UPF0690 protein C1orf52 homolog (zgc:65873) in Danio rerio

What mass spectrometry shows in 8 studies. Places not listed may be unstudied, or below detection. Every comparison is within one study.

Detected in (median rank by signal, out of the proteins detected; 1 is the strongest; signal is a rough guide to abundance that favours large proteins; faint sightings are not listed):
  brain: rank 500 of 800 (1 study)
  retina: rank 650 of 1300 (1 study)
  embryo: rank 1800 of 7700 (1 study)
  liver: rank 2000 of 5200 (1 study)
  sperm: rank 2200 of 4700 (1 study)
  larval trunk: rank 3300 of 5700 (1 study)
  atrium: rank 3100 of 5300 (1 study)
  ventricle: rank 3300 of 5000 (1 study)
  PAC2 cells: rank 4000 of 6400 (1 study)